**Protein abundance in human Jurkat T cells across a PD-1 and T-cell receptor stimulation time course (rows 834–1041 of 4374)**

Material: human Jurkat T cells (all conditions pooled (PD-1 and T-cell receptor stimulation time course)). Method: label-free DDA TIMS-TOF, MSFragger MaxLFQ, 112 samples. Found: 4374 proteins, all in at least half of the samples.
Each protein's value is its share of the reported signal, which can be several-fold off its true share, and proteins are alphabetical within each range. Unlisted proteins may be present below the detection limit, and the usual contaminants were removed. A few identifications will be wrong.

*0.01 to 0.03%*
- AAR2 [Q9Y312]
- ABCD3 [P28288]
- ACTBL2 [Q562R1]
- ACTL6A [O96019]
- AK2 [P54819]
- ANKRD17 [O75179]
- ANXA1 [P04083]
- AP2B1 [P63010]
- ARCN1 [P48444]
- ARGLU1 [Q9NWB6]
- ARHGEF1 [Q92888]
- ARHGEF2 [Q92974]
- ARPC1A [Q92747]
- ARPC3 [O15145]
- ATL3 [Q6DD88]
- ATP5MF [P56134]
- ATP5PB [P24539]
- ATP6V1A [P38606]
- ATP6V1G1 [O75348]
- B2M [P61769]
- BAG2 [O95816]
- BCAT1 [P54687]
- BCAT2 [O15382]
- BCLAF1 [Q9NYF8]
- BID [P55957]
- BSG [P35613]
- BZW2 [Q9Y6E2]
- CASP2 [P42575]
- CASP3 [P42574]
- CAT [P04040]
- CCDC12 [Q8WUD4]
- CCDC47 [Q96A33]
- CD14 [P08571]
- CD59 [P13987]
- CDK2 [P24941]
- CDK6 [Q00534]
- CLIC4 [Q9Y696]
- CLUH [O75153]
- COA4 [Q9NYJ1]
- COPA [P53621]
- COPS2 [P61201]
- COTL1 [Q14019]
- COX5B [P10606]
- COX6B1 [P14854]
- CPPED1 [Q9BRF8]
- CPSF4 [O95639]
- CSK [P41240]
- CSNK2A2 [P19784]
- CUL4A [Q13619]
- CZIB [Q9NWV4]
- DBNL [Q9UJU6]
- DDX21 [Q9NR30]
- DNAJA2 [O60884]
- EBP [Q15125]
- ECH1 [Q13011]
- EHD1 [Q9H4M9]
- EIF3E [P60228]
- EIF3H [O15372]
- EIF4G3 [O43432]
- EIF5 [P55010]
- EIF5B [O60841]
- ELOB [Q15370]
- ESYT1 [Q9BSJ8]
- FAM98B [Q52LJ0]
- FARSA [Q9Y285]
- FLNC [Q14315]
- FNBP1 [Q96RU3]
- FRG1 [Q14331]
- GDI1 [P31150]
- GFPT1 [Q06210]
- GLG1 [Q92896]
- GLOD4 [Q9HC38]
- GLS [O94925]
- GNL1 [P36915]
- GOSR1 [O95249]
- GRSF1 [Q12849]
- GRWD1 [Q9BQ67]
- GTF2F1 [P35269]
- H1-10 [Q92522]
- HADHB [P55084]
- HAGH [Q16775]
- HARS1 [P12081]
- HCLS1 [P14317]
- HEXIM1 [O94992]
- HIBADH [P31937]
- HLA-A [P04439]
- HMOX2 [P30519]
- HNRNPK [P61978]
- HNRNPLL [Q8WVV9]
- HP1BP3 [Q5SSJ5]
- HSPBP1 [Q9NZL4]
- IFI16 [Q16666]
- IGF2BP3 [O00425]
- KCNAB2 [Q13303]
- KIF1B [O60333]
- LASP1 [Q14847]
- LEF1 [Q9UJU2]
- LRRFIP1 [Q32MZ4]
- LSM1 [O15116]
- LSM2 [Q9Y333]
- LSM4 [Q9Y4Z0]
- LSM5 [Q9Y4Y9]
- LTA4H [P09960]
- MANF [P55145]
- MAP1A [P78559]
- MAP4 [P27816]
- MAPK14 [Q16539]
- MARCKSL1 [P49006]
- MGMT [P16455]
- MIEN1 [Q9BRT3]
- MRPS9 [P82933]
- MT-ATP8 [P03928]
- MTREX [P42285]
- NAMPT [P43490]
- NANS [Q9NR45]
- NCBP1 [Q09161]
- NDUFS5 [O43920]
- NHP2 [Q9NX24]
- NIP7 [Q9Y221]
- NMT1 [P30419]
- NOP56 [O00567]
- NOP58 [Q9Y2X3]
- NPLOC4 [Q8TAT6]
- NUCB2 [P80303]
- NUDT1 [P36639]
- NUP205 [Q92621]
- NUP50 [Q9UKX7]
- OXCT1 [P55809]
- OXSR1 [O95747]
- PDCD6 [O75340]
- PDCL3 [Q9H2J4]
- PFAS [O15067]
- PFDN2 [Q9UHV9]
- PFDN6 [O15212]
- PI4KA [P42356]
- PLPBP [O94903]
- PMPCB [O75439]
- PNN [Q9H307]
- PPT1 [P50897]
- PREP [P48147]
- PRPF40A [O75400]
- PRPS1 [P60891]
- PSAP [P07602]
- PSMD8 [P48556]
- PTAR1 [Q7Z6K3]
- PTP4A2 [Q12974]
- PTPN11 [Q06124]
- RAB21 [Q9UL25]
- RAC1 [P63000]
- RAD18 [Q9NS91]
- RAD23B [P54727]
- RAE1 [P78406]
- RANBP2 [P49792]
- RARS1 [P54136]
- RBM12 [Q9NTZ6]
- RBM25 [P49756]
- RCL1 [Q9Y2P8]
- RHOG [P84095]
- ROMO1 [P60602]
- RPA2 [P15927]
- RPL13A [P40429]
- RPL14 [P50914]
- RPL26 [P61254]
- RPL35A [P18077]
- RRM1 [P23921]
- RTN3 [O95197]
- SAFB [Q15424]
- SCP2 [P22307]
- SERPINB8 [P50452]
- SFXN1 [Q9H9B4]
- SGO2 [Q562F6]
- SH2D1A [O60880]
- SH3GLB2 [Q9NR46]
- SLC4A1AP [Q9BWU0]
- SLC7A5 [Q01650]
- SMARCA4 [P51532]
- SMARCA5 [O60264]
- SMARCE1 [Q969G3]
- SMC3 [Q9UQE7]
- SMU1 [Q2TAY7]
- SNRNP40 [Q96DI7]
- SOAT1 [P35610]
- SRPK1 [Q96SB4]
- SRPK2 [P78362]
- STOML2 [Q9UJZ1]
- STT3B [Q8TCJ2]
- SUPT6H [Q7KZ85]
- TCEA1 [P23193]
- TCERG1 [O14776]
- TFAM [Q00059]
- THOC7 [Q6I9Y2]
- THUMPD3 [Q9BV44]
- TIAL1 [Q01085]
- TRA2A [Q13595]
- TTC9C [Q8N5M4]
- TUBG1 [P23258]
- U2SURP [O15042]
- UBAP2L [Q14157]
- UBE2V1 [Q13404]
- UFC1 [Q9Y3C8]
- UHRF1 [Q96T88]
- UQCRC2 [P22695]
- USO1 [O60763]
- VPS35 [Q96QK1]
- XPO7 [Q9UIA9]
- ZC3H14 [Q6PJT7]
- ZFR [Q96KR1]
- ZW10 [O43264]